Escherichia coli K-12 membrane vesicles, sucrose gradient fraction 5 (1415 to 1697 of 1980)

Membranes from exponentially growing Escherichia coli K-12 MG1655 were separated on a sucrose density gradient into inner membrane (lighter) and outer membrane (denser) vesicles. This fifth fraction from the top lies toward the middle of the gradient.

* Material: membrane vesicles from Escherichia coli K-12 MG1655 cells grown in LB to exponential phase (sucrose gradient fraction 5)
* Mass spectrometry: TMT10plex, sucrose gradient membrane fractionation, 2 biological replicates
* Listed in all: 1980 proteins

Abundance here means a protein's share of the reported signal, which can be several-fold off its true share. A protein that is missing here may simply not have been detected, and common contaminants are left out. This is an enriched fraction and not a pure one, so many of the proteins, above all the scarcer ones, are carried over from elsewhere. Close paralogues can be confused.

{"symbol": "corC", "share (ppm)": 72, "seen in": "2/2", "usual location": ""}
{"symbol": "ypjD", "share (ppm)": 72, "seen in": "2/2", "usual location": "cell inner membrane"}
{"symbol": "ybgI", "share (ppm)": 72, "seen in": "2/2", "usual location": ""}
{"symbol": "galE", "share (ppm)": 72, "seen in": "2/2", "usual location": ""}
{"symbol": "appY", "share (ppm)": 72, "seen in": "2/2", "usual location": ""}
{"symbol": "alaE", "share (ppm)": 72, "seen in": "2/2", "usual location": "cell inner membrane"}
{"symbol": "gltD", "share (ppm)": 72, "seen in": "2/2", "usual location": ""}
{"symbol": "hfq", "share (ppm)": 72, "seen in": "2/2", "usual location": "cytoplasm"}
{"symbol": "rnhB", "share (ppm)": 71, "seen in": "2/2", "usual location": "cytoplasm"}
{"symbol": "tgt", "share (ppm)": 71, "seen in": "2/2", "usual location": ""}
{"symbol": "secB", "share (ppm)": 70, "seen in": "2/2", "usual location": "cytoplasm"}
{"symbol": "msrC", "share (ppm)": 70, "seen in": "2/2", "usual location": ""}
{"symbol": "dgcP", "share (ppm)": 70, "seen in": "2/2", "usual location": ""}
{"symbol": "galK", "share (ppm)": 70, "seen in": "2/2", "usual location": "cytoplasm"}
{"symbol": "pyrH", "share (ppm)": 70, "seen in": "2/2", "usual location": "cytoplasm"}
{"symbol": "luxS", "share (ppm)": 70, "seen in": "1/2", "usual location": ""}
{"symbol": "gshA", "share (ppm)": 69, "seen in": "2/2", "usual location": ""}
{"symbol": "mglB", "share (ppm)": 69, "seen in": "1/2", "usual location": "periplasm"}
{"symbol": "ydhF", "share (ppm)": 69, "seen in": "2/2", "usual location": ""}
{"symbol": "hcaT", "share (ppm)": 69, "seen in": "2/2", "usual location": "cell inner membrane"}
{"symbol": "dnaQ", "share (ppm)": 68, "seen in": "2/2", "usual location": ""}
{"symbol": "yjiK", "share (ppm)": 68, "seen in": "2/2", "usual location": "cell membrane"}
{"symbol": "ydhQ", "share (ppm)": 68, "seen in": "2/2", "usual location": ""}
{"symbol": "serS", "share (ppm)": 68, "seen in": "2/2", "usual location": "cytoplasm"}
{"symbol": "ycaP", "share (ppm)": 68, "seen in": "2/2", "usual location": "cell membrane"}
{"symbol": "gutM", "share (ppm)": 67, "seen in": "2/2", "usual location": ""}
{"symbol": "mug", "share (ppm)": 67, "seen in": "2/2", "usual location": "cytoplasm"}
{"symbol": "ypdB", "share (ppm)": 67, "seen in": "2/2", "usual location": "cytoplasm"}
{"symbol": "yfbR", "share (ppm)": 67, "seen in": "2/2", "usual location": "cytoplasm"}
{"symbol": "ycbB", "share (ppm)": 67, "seen in": "2/2", "usual location": "membrane"}
{"symbol": "ecnA", "share (ppm)": 67, "seen in": "2/2", "usual location": "cell membrane"}
{"symbol": "ubiJ", "share (ppm)": 67, "seen in": "2/2", "usual location": "cytoplasm"}
{"symbol": "yqgE", "share (ppm)": 67, "seen in": "1/2", "usual location": ""}
{"symbol": "mdfA", "share (ppm)": 67, "seen in": "2/2", "usual location": "cell inner membrane"}
{"symbol": "darP", "share (ppm)": 67, "seen in": "2/2", "usual location": "cytoplasm"}
{"symbol": "fbaB", "share (ppm)": 67, "seen in": "2/2", "usual location": "cytoplasm"}
{"symbol": "bfr", "share (ppm)": 67, "seen in": "2/2", "usual location": ""}
{"symbol": "folP", "share (ppm)": 66, "seen in": "2/2", "usual location": ""}
{"symbol": "adiC", "share (ppm)": 66, "seen in": "2/2", "usual location": "cell inner membrane"}
{"symbol": "can", "share (ppm)": 66, "seen in": "2/2", "usual location": ""}
{"symbol": "thiL", "share (ppm)": 66, "seen in": "1/2", "usual location": ""}
{"symbol": "yhhW", "share (ppm)": 66, "seen in": "2/2", "usual location": ""}
{"symbol": "ymiA", "share (ppm)": 66, "seen in": "2/2", "usual location": "cell inner membrane"}
{"symbol": "proW", "share (ppm)": 66, "seen in": "2/2", "usual location": "cell inner membrane"}
{"symbol": "marC", "share (ppm)": 66, "seen in": "2/2", "usual location": "cell inner membrane"}
{"symbol": "ykgE", "share (ppm)": 66, "seen in": "2/2", "usual location": ""}
{"symbol": "yqeJ", "share (ppm)": 66, "seen in": "2/2", "usual location": "membrane"}
{"symbol": "grcA", "share (ppm)": 66, "seen in": "2/2", "usual location": ""}
{"symbol": "fimB", "share (ppm)": 65, "seen in": "2/2", "usual location": ""}
{"symbol": "ansA", "share (ppm)": 65, "seen in": "2/2", "usual location": "cytoplasm"}
{"symbol": "ybiW", "share (ppm)": 65, "seen in": "1/2", "usual location": ""}
{"symbol": "dnaC", "share (ppm)": 65, "seen in": "2/2", "usual location": ""}
{"symbol": "mlaB", "share (ppm)": 65, "seen in": "1/2", "usual location": "cytoplasm"}
{"symbol": "yqeB", "share (ppm)": 65, "seen in": "2/2", "usual location": ""}
{"symbol": "queE", "share (ppm)": 64, "seen in": "2/2", "usual location": ""}
{"symbol": "rna", "share (ppm)": 64, "seen in": "2/2", "usual location": "periplasm and cytoplasm"}
{"symbol": "wecE", "share (ppm)": 64, "seen in": "2/2", "usual location": ""}
{"symbol": "ydcI", "share (ppm)": 64, "seen in": "2/2", "usual location": ""}
{"symbol": "letA", "share (ppm)": 64, "seen in": "2/2", "usual location": "cell inner membrane"}
{"symbol": "ynfM", "share (ppm)": 64, "seen in": "2/2", "usual location": "cell inner membrane"}
{"symbol": "cdaR", "share (ppm)": 64, "seen in": "2/2", "usual location": ""}
{"symbol": "gltK", "share (ppm)": 64, "seen in": "2/2", "usual location": "cell inner membrane"}
{"symbol": "hemC", "share (ppm)": 64, "seen in": "2/2", "usual location": ""}
{"symbol": "ygfZ", "share (ppm)": 64, "seen in": "2/2", "usual location": "cytoplasm"}
{"symbol": "patZ", "share (ppm)": 63, "seen in": "2/2", "usual location": ""}
{"symbol": "slyD", "share (ppm)": 63, "seen in": "2/2", "usual location": "cytoplasm"}
{"symbol": "yjaG", "share (ppm)": 63, "seen in": "2/2", "usual location": ""}
{"symbol": "gcvA", "share (ppm)": 63, "seen in": "2/2", "usual location": "cytoplasm"}
{"symbol": "aaeB", "share (ppm)": 62, "seen in": "2/2", "usual location": "cell inner membrane"}
{"symbol": "yhbX", "share (ppm)": 62, "seen in": "2/2", "usual location": "cell inner membrane"}
{"symbol": "ruvC", "share (ppm)": 62, "seen in": "2/2", "usual location": "cytoplasm"}
{"symbol": "ubiI", "share (ppm)": 62, "seen in": "2/2", "usual location": "cytoplasm"}
{"symbol": "argB", "share (ppm)": 62, "seen in": "2/2", "usual location": "cytoplasm"}
{"symbol": "aroF", "share (ppm)": 61, "seen in": "2/2", "usual location": ""}
{"symbol": "arnC", "share (ppm)": 61, "seen in": "2/2", "usual location": "cell inner membrane"}
{"symbol": "ubiT", "share (ppm)": 61, "seen in": "2/2", "usual location": ""}
{"symbol": "ptsH", "share (ppm)": 60, "seen in": "2/2", "usual location": "cytoplasm"}
{"symbol": "yajQ", "share (ppm)": 60, "seen in": "2/2", "usual location": ""}
{"symbol": "ymgG", "share (ppm)": 60, "seen in": "2/2", "usual location": ""}
{"symbol": "rpiA", "share (ppm)": 60, "seen in": "1/2", "usual location": ""}
{"symbol": "yaeQ", "share (ppm)": 60, "seen in": "2/2", "usual location": ""}
{"symbol": "gmhA", "share (ppm)": 60, "seen in": "2/2", "usual location": "cytoplasm"}
{"symbol": "tpiA", "share (ppm)": 59, "seen in": "2/2", "usual location": "cytoplasm"}
{"symbol": "speD", "share (ppm)": 59, "seen in": "2/2", "usual location": ""}
{"symbol": "rssB", "share (ppm)": 59, "seen in": "2/2", "usual location": ""}
{"symbol": "yjhU", "share (ppm)": 59, "seen in": "2/2", "usual location": ""}
{"symbol": "entS", "share (ppm)": 59, "seen in": "2/2", "usual location": "cell inner membrane"}
{"symbol": "ydeE", "share (ppm)": 59, "seen in": "1/2", "usual location": "cell inner membrane"}
{"symbol": "nadE", "share (ppm)": 59, "seen in": "2/2", "usual location": ""}
{"symbol": "ydiK", "share (ppm)": 59, "seen in": "2/2", "usual location": "cell inner membrane"}
{"symbol": "yjjJ", "share (ppm)": 59, "seen in": "2/2", "usual location": ""}
{"symbol": "sspA", "share (ppm)": 58, "seen in": "2/2", "usual location": ""}
{"symbol": "lsrD", "share (ppm)": 58, "seen in": "2/2", "usual location": "cell inner membrane"}
{"symbol": "tatC", "share (ppm)": 58, "seen in": "2/2", "usual location": "cell inner membrane"}
{"symbol": "mutM", "share (ppm)": 58, "seen in": "2/2", "usual location": ""}
{"symbol": "bdcA", "share (ppm)": 58, "seen in": "2/2", "usual location": ""}
{"symbol": "atoC", "share (ppm)": 58, "seen in": "2/2", "usual location": "cytoplasm"}
{"symbol": "ygjV", "share (ppm)": 58, "seen in": "1/2", "usual location": "cell inner membrane"}
{"symbol": "trmA", "share (ppm)": 58, "seen in": "2/2", "usual location": ""}
{"symbol": "syd", "share (ppm)": 58, "seen in": "2/2", "usual location": "cell inner membrane"}
{"symbol": "hdfR", "share (ppm)": 57, "seen in": "2/2", "usual location": ""}
{"symbol": "glgC", "share (ppm)": 57, "seen in": "2/2", "usual location": ""}
{"symbol": "ybhM", "share (ppm)": 57, "seen in": "2/2", "usual location": "cell membrane"}
{"symbol": "yqeF", "share (ppm)": 57, "seen in": "2/2", "usual location": "cytoplasm"}
{"symbol": "yihF", "share (ppm)": 57, "seen in": "2/2", "usual location": ""}
{"symbol": "yegD", "share (ppm)": 57, "seen in": "2/2", "usual location": ""}
{"symbol": "trkG", "share (ppm)": 57, "seen in": "2/2", "usual location": "cell inner membrane"}
{"symbol": "yciH", "share (ppm)": 57, "seen in": "2/2", "usual location": ""}
{"symbol": "yqjF", "share (ppm)": 56, "seen in": "2/2", "usual location": "cell inner membrane"}
{"symbol": "trmD", "share (ppm)": 56, "seen in": "2/2", "usual location": "cytoplasm"}
{"symbol": "ytfK", "share (ppm)": 56, "seen in": "2/2", "usual location": ""}
{"symbol": "appC", "share (ppm)": 56, "seen in": "2/2", "usual location": "cell inner membrane"}
{"symbol": "murQ", "share (ppm)": 56, "seen in": "2/2", "usual location": ""}
{"symbol": "paaX", "share (ppm)": 56, "seen in": "2/2", "usual location": ""}
{"symbol": "eutB", "share (ppm)": 55, "seen in": "2/2", "usual location": "bacterial microcompartment"}
{"symbol": "plsY", "share (ppm)": 55, "seen in": "2/2", "usual location": "cell inner membrane"}
{"symbol": "hisI", "share (ppm)": 55, "seen in": "2/2", "usual location": "cytoplasm"}
{"symbol": "nanK", "share (ppm)": 55, "seen in": "2/2", "usual location": ""}
{"symbol": "yihG", "share (ppm)": 55, "seen in": "2/2", "usual location": "cell inner membrane"}
{"symbol": "pepQ", "share (ppm)": 54, "seen in": "2/2", "usual location": ""}
{"symbol": "fepD", "share (ppm)": 54, "seen in": "2/2", "usual location": "cell inner membrane"}
{"symbol": "dbpA", "share (ppm)": 54, "seen in": "2/2", "usual location": "cytoplasm"}
{"symbol": "leuE", "share (ppm)": 54, "seen in": "2/2", "usual location": "cell inner membrane"}
{"symbol": "bsmA", "share (ppm)": 54, "seen in": "2/2", "usual location": "cell membrane"}
{"symbol": "yebZ", "share (ppm)": 54, "seen in": "2/2", "usual location": "cell inner membrane"}
{"symbol": "torS", "share (ppm)": 53, "seen in": "2/2", "usual location": "cell inner membrane"}
{"symbol": "yneE", "share (ppm)": 53, "seen in": "2/2", "usual location": "cell membrane"}
{"symbol": "spy", "share (ppm)": 53, "seen in": "2/2", "usual location": "periplasm"}
{"symbol": "carA", "share (ppm)": 53, "seen in": "2/2", "usual location": ""}
{"symbol": "fhuB", "share (ppm)": 53, "seen in": "2/2", "usual location": "cell inner membrane"}
{"symbol": "lysC", "share (ppm)": 52, "seen in": "2/2", "usual location": ""}
{"symbol": "ubiC", "share (ppm)": 52, "seen in": "2/2", "usual location": "cytoplasm"}
{"symbol": "moeB", "share (ppm)": 52, "seen in": "2/2", "usual location": ""}
{"symbol": "rimP", "share (ppm)": 52, "seen in": "2/2", "usual location": "cytoplasm"}
{"symbol": "flgI", "share (ppm)": 52, "seen in": "2/2", "usual location": "periplasm and bacterial flagellum basal body"}
{"symbol": "dsbC", "share (ppm)": 52, "seen in": "1/2", "usual location": "periplasm"}
{"symbol": "mltF", "share (ppm)": 52, "seen in": "2/2", "usual location": "cell outer membrane"}
{"symbol": "leuA", "share (ppm)": 52, "seen in": "2/2", "usual location": "cytoplasm"}
{"symbol": "tcyJ", "share (ppm)": 51, "seen in": "1/2", "usual location": "periplasm"}
{"symbol": "evgA", "share (ppm)": 51, "seen in": "2/2", "usual location": "cytoplasm"}
{"symbol": "yggS", "share (ppm)": 51, "seen in": "2/2", "usual location": ""}
{"symbol": "tpx", "share (ppm)": 51, "seen in": "2/2", "usual location": "periplasm and cytoplasm"}
{"symbol": "aceK", "share (ppm)": 51, "seen in": "2/2", "usual location": "cytoplasm"}
{"symbol": "mepK", "share (ppm)": 51, "seen in": "2/2", "usual location": ""}
{"symbol": "panE", "share (ppm)": 51, "seen in": "2/2", "usual location": "cytoplasm"}
{"symbol": "bcp", "share (ppm)": 50, "seen in": "1/2", "usual location": ""}
{"symbol": "thrB", "share (ppm)": 50, "seen in": "2/2", "usual location": "cytoplasm"}
{"symbol": "yjjP", "share (ppm)": 50, "seen in": "2/2", "usual location": "cell inner membrane"}
{"symbol": "yddA", "share (ppm)": 50, "seen in": "2/2", "usual location": "cell inner membrane"}
{"symbol": "basR", "share (ppm)": 50, "seen in": "2/2", "usual location": "cytoplasm"}
{"symbol": "cspE", "share (ppm)": 50, "seen in": "2/2", "usual location": "cytoplasm"}
{"symbol": "bioD2", "share (ppm)": 50, "seen in": "2/2", "usual location": "cytoplasm"}
{"symbol": "kduD", "share (ppm)": 50, "seen in": "2/2", "usual location": ""}
{"symbol": "sbcB", "share (ppm)": 49, "seen in": "2/2", "usual location": ""}
{"symbol": "yeiE", "share (ppm)": 49, "seen in": "2/2", "usual location": ""}
{"symbol": "ycgL", "share (ppm)": 49, "seen in": "2/2", "usual location": ""}
{"symbol": "ynjD", "share (ppm)": 49, "seen in": "2/2", "usual location": ""}
{"symbol": "ccmA", "share (ppm)": 49, "seen in": "2/2", "usual location": "cell inner membrane"}
{"symbol": "yaaJ", "share (ppm)": 49, "seen in": "2/2", "usual location": "cell inner membrane"}
{"symbol": "pstC", "share (ppm)": 49, "seen in": "1/2", "usual location": "cell inner membrane"}
{"symbol": "rsmI", "share (ppm)": 48, "seen in": "2/2", "usual location": "cytoplasm"}
{"symbol": "yehY", "share (ppm)": 48, "seen in": "2/2", "usual location": "cell inner membrane"}
{"symbol": "lpxP", "share (ppm)": 48, "seen in": "2/2", "usual location": "cell inner membrane"}
{"symbol": "nanE", "share (ppm)": 48, "seen in": "2/2", "usual location": ""}
{"symbol": "ygcG", "share (ppm)": 48, "seen in": "2/2", "usual location": "cell membrane"}
{"symbol": "yfbU", "share (ppm)": 48, "seen in": "2/2", "usual location": ""}
{"symbol": "sgcC", "share (ppm)": 48, "seen in": "2/2", "usual location": "cell inner membrane"}
{"symbol": "recC", "share (ppm)": 48, "seen in": "2/2", "usual location": ""}
{"symbol": "proA", "share (ppm)": 48, "seen in": "2/2", "usual location": "cytoplasm"}
{"symbol": "sodB", "share (ppm)": 48, "seen in": "2/2", "usual location": ""}
{"symbol": "yfgG", "share (ppm)": 47, "seen in": "2/2", "usual location": "cell inner membrane"}
{"symbol": "pnuC", "share (ppm)": 47, "seen in": "2/2", "usual location": "cell inner membrane"}
{"symbol": "speB", "share (ppm)": 47, "seen in": "1/2", "usual location": ""}
{"symbol": "lasT", "share (ppm)": 47, "seen in": "2/2", "usual location": ""}
{"symbol": "yagG", "share (ppm)": 47, "seen in": "2/2", "usual location": "cell inner membrane"}
{"symbol": "napG", "share (ppm)": 47, "seen in": "2/2", "usual location": "periplasm"}
{"symbol": "folD", "share (ppm)": 47, "seen in": "2/2", "usual location": ""}
{"symbol": "yeaH", "share (ppm)": 46, "seen in": "2/2", "usual location": ""}
{"symbol": "yeeR", "share (ppm)": 46, "seen in": "2/2", "usual location": "cell inner membrane"}
{"symbol": "matP", "share (ppm)": 46, "seen in": "2/2", "usual location": "cytoplasm"}
{"symbol": "fumD", "share (ppm)": 46, "seen in": "2/2", "usual location": ""}
{"symbol": "rsuA", "share (ppm)": 45, "seen in": "2/2", "usual location": ""}
{"symbol": "queC", "share (ppm)": 45, "seen in": "2/2", "usual location": ""}
{"symbol": "dksA", "share (ppm)": 45, "seen in": "2/2", "usual location": "cytoplasm"}
{"symbol": "csgG", "share (ppm)": 45, "seen in": "2/2", "usual location": "cell membrane"}
{"symbol": "lpxA", "share (ppm)": 45, "seen in": "2/2", "usual location": "cytoplasm"}
{"symbol": "rng", "share (ppm)": 45, "seen in": "2/2", "usual location": "cytoplasm and cell inner membrane"}
{"symbol": "rsgA", "share (ppm)": 45, "seen in": "2/2", "usual location": "cytoplasm"}
{"symbol": "ppa", "share (ppm)": 45, "seen in": "1/2", "usual location": "cytoplasm"}
{"symbol": "moeA", "share (ppm)": 45, "seen in": "2/2", "usual location": ""}
{"symbol": "yidD", "share (ppm)": 45, "seen in": "2/2", "usual location": "cell inner membrane"}
{"symbol": "thiD", "share (ppm)": 45, "seen in": "2/2", "usual location": ""}
{"symbol": "hrpB", "share (ppm)": 44, "seen in": "2/2", "usual location": ""}
{"symbol": "ypfN", "share (ppm)": 44, "seen in": "1/2", "usual location": "cell membrane"}
{"symbol": "ydfO", "share (ppm)": 44, "seen in": "2/2", "usual location": ""}
{"symbol": "gadE", "share (ppm)": 44, "seen in": "1/2", "usual location": ""}
{"symbol": "yajD", "share (ppm)": 44, "seen in": "2/2", "usual location": ""}
{"symbol": "psuG", "share (ppm)": 44, "seen in": "2/2", "usual location": ""}
{"symbol": "cusA", "share (ppm)": 44, "seen in": "2/2", "usual location": "cell inner membrane"}
{"symbol": "ybjD", "share (ppm)": 43, "seen in": "2/2", "usual location": ""}
{"symbol": "recT", "share (ppm)": 43, "seen in": "2/2", "usual location": ""}
{"symbol": "murD", "share (ppm)": 43, "seen in": "2/2", "usual location": "cytoplasm"}
{"symbol": "yibL", "share (ppm)": 43, "seen in": "2/2", "usual location": "cytoplasm"}
{"symbol": "msrQ", "share (ppm)": 43, "seen in": "2/2", "usual location": "cell inner membrane"}
{"symbol": "yggN", "share (ppm)": 42, "seen in": "2/2", "usual location": ""}
{"symbol": "wecB", "share (ppm)": 42, "seen in": "2/2", "usual location": "cytoplasm"}
{"symbol": "ribE", "share (ppm)": 42, "seen in": "2/2", "usual location": ""}
{"symbol": "recN", "share (ppm)": 42, "seen in": "2/2", "usual location": "cytoplasm"}
{"symbol": "ynjF", "share (ppm)": 42, "seen in": "2/2", "usual location": "cell inner membrane"}
{"symbol": "def", "share (ppm)": 42, "seen in": "2/2", "usual location": ""}
{"symbol": "hslO", "share (ppm)": 41, "seen in": "1/2", "usual location": "cytoplasm"}
{"symbol": "rssA", "share (ppm)": 41, "seen in": "2/2", "usual location": ""}
{"symbol": "ybhL", "share (ppm)": 41, "seen in": "2/2", "usual location": "cell inner membrane"}
{"symbol": "rpmE", "share (ppm)": 41, "seen in": "2/2", "usual location": ""}
{"symbol": "ygcN", "share (ppm)": 41, "seen in": "2/2", "usual location": ""}
{"symbol": "entB", "share (ppm)": 41, "seen in": "2/2", "usual location": "cytoplasm"}
{"symbol": "rpmI", "share (ppm)": 41, "seen in": "2/2", "usual location": ""}
{"symbol": "yqjI", "share (ppm)": 41, "seen in": "2/2", "usual location": ""}
{"symbol": "potG", "share (ppm)": 41, "seen in": "2/2", "usual location": "cell inner membrane"}
{"symbol": "uxuR", "share (ppm)": 41, "seen in": "2/2", "usual location": ""}
{"symbol": "yjgM", "share (ppm)": 40, "seen in": "2/2", "usual location": ""}
{"symbol": "yihI", "share (ppm)": 40, "seen in": "2/2", "usual location": ""}
{"symbol": "purU", "share (ppm)": 40, "seen in": "2/2", "usual location": ""}
{"symbol": "wecH", "share (ppm)": 40, "seen in": "2/2", "usual location": "cell inner membrane"}
{"symbol": "nrdR", "share (ppm)": 40, "seen in": "1/2", "usual location": ""}
{"symbol": "glsA2", "share (ppm)": 40, "seen in": "2/2", "usual location": ""}
{"symbol": "ilvE", "share (ppm)": 40, "seen in": "2/2", "usual location": ""}
{"symbol": "grxB", "share (ppm)": 40, "seen in": "2/2", "usual location": ""}
{"symbol": "yjhI", "share (ppm)": 40, "seen in": "2/2", "usual location": ""}
{"symbol": "potD", "share (ppm)": 40, "seen in": "2/2", "usual location": "periplasm"}
{"symbol": "rsfS", "share (ppm)": 40, "seen in": "1/2", "usual location": "cytoplasm"}
{"symbol": "gpr", "share (ppm)": 40, "seen in": "2/2", "usual location": ""}
{"symbol": "dcd", "share (ppm)": 40, "seen in": "2/2", "usual location": ""}
{"symbol": "ppiC", "share (ppm)": 40, "seen in": "2/2", "usual location": "cytoplasm"}
{"symbol": "tas", "share (ppm)": 40, "seen in": "2/2", "usual location": ""}
{"symbol": "purH", "share (ppm)": 40, "seen in": "2/2", "usual location": ""}
{"symbol": "uhpA", "share (ppm)": 39, "seen in": "2/2", "usual location": "cytoplasm"}
{"symbol": "yfiE", "share (ppm)": 39, "seen in": "2/2", "usual location": ""}
{"symbol": "selA", "share (ppm)": 39, "seen in": "2/2", "usual location": "cytoplasm"}
{"symbol": "nanM", "share (ppm)": 39, "seen in": "1/2", "usual location": "periplasm"}
{"symbol": "gudP", "share (ppm)": 39, "seen in": "1/2", "usual location": "cell inner membrane"}
{"symbol": "sseA", "share (ppm)": 39, "seen in": "1/2", "usual location": "cytoplasm"}
{"symbol": "truD", "share (ppm)": 39, "seen in": "2/2", "usual location": ""}
{"symbol": "yihN", "share (ppm)": 39, "seen in": "2/2", "usual location": "cell inner membrane"}
{"symbol": "tadA", "share (ppm)": 39, "seen in": "2/2", "usual location": ""}
{"symbol": "araJ", "share (ppm)": 39, "seen in": "2/2", "usual location": "cell inner membrane"}
{"symbol": "panB", "share (ppm)": 39, "seen in": "2/2", "usual location": "cytoplasm"}
{"symbol": "cobB", "share (ppm)": 39, "seen in": "2/2", "usual location": "cytoplasm"}
{"symbol": "clpS", "share (ppm)": 39, "seen in": "1/2", "usual location": ""}
{"symbol": "purN", "share (ppm)": 39, "seen in": "2/2", "usual location": ""}
{"symbol": "ftsB", "share (ppm)": 39, "seen in": "2/2", "usual location": "cell inner membrane"}
{"symbol": "feoA", "share (ppm)": 39, "seen in": "2/2", "usual location": "cytoplasm"}
{"symbol": "lit", "share (ppm)": 39, "seen in": "1/2", "usual location": "cell membrane"}
{"symbol": "yebC", "share (ppm)": 38, "seen in": "2/2", "usual location": "cytoplasm"}
{"symbol": "nfo", "share (ppm)": 38, "seen in": "2/2", "usual location": ""}
{"symbol": "dmsD", "share (ppm)": 38, "seen in": "2/2", "usual location": "cell inner membrane and cytoplasm"}
{"symbol": "bcsA", "share (ppm)": 38, "seen in": "2/2", "usual location": "cell inner membrane"}
{"symbol": "efeO", "share (ppm)": 38, "seen in": "2/2", "usual location": "periplasm"}
{"symbol": "mukE", "share (ppm)": 38, "seen in": "2/2", "usual location": "cytoplasm and nucleoid"}
{"symbol": "gadA", "share (ppm)": 37, "seen in": "2/2", "usual location": ""}
{"symbol": "rlmM", "share (ppm)": 37, "seen in": "2/2", "usual location": "cytoplasm"}
{"symbol": "cmoM", "share (ppm)": 37, "seen in": "2/2", "usual location": ""}
{"symbol": "melA", "share (ppm)": 37, "seen in": "2/2", "usual location": ""}
{"symbol": "yceD", "share (ppm)": 37, "seen in": "2/2", "usual location": ""}
{"symbol": "murB", "share (ppm)": 37, "seen in": "2/2", "usual location": "cytoplasm"}
{"symbol": "pdeR", "share (ppm)": 37, "seen in": "2/2", "usual location": ""}
{"symbol": "ycdY", "share (ppm)": 37, "seen in": "1/2", "usual location": ""}
{"symbol": "amn", "share (ppm)": 37, "seen in": "2/2", "usual location": ""}
{"symbol": "ibpB", "share (ppm)": 36, "seen in": "1/2", "usual location": "cytoplasm"}
{"symbol": "arsB", "share (ppm)": 36, "seen in": "2/2", "usual location": "cell inner membrane"}
{"symbol": "argR", "share (ppm)": 36, "seen in": "2/2", "usual location": "cytoplasm"}
{"symbol": "dapB", "share (ppm)": 36, "seen in": "2/2", "usual location": "cytoplasm"}
{"symbol": "asnC", "share (ppm)": 36, "seen in": "2/2", "usual location": ""}
{"symbol": "cecR", "share (ppm)": 36, "seen in": "2/2", "usual location": "cytoplasm"}
{"symbol": "rluD", "share (ppm)": 36, "seen in": "2/2", "usual location": "cytoplasm"}
{"symbol": "pyrB", "share (ppm)": 36, "seen in": "2/2", "usual location": ""}
{"symbol": "yjeH", "share (ppm)": 36, "seen in": "2/2", "usual location": "cell inner membrane"}
{"symbol": "cspC", "share (ppm)": 35, "seen in": "2/2", "usual location": "cytoplasm"}
{"symbol": "lipB", "share (ppm)": 35, "seen in": "2/2", "usual location": "cytoplasm"}
{"symbol": "ybcJ", "share (ppm)": 35, "seen in": "2/2", "usual location": ""}
{"symbol": "rsmD", "share (ppm)": 35, "seen in": "2/2", "usual location": ""}
{"symbol": "moaC", "share (ppm)": 35, "seen in": "2/2", "usual location": ""}
{"symbol": "yigI", "share (ppm)": 35, "seen in": "1/2", "usual location": "cytoplasm"}